## A0A3B5ZQJ8 (glutathione transferase) in Triticum aestivum

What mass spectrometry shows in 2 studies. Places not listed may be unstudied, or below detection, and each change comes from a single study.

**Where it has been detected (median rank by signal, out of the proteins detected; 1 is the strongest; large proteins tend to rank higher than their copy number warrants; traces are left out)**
leaf; rank 1100 of 4100 (1 study)
root; rank 3200 of 6100 (1 study)

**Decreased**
drought (20% PEG-6000, 8 days) vs control, in leaves of hydroponically grown wheat seedlings (cultivar Leningradskaya 6): 1.4× (n=3)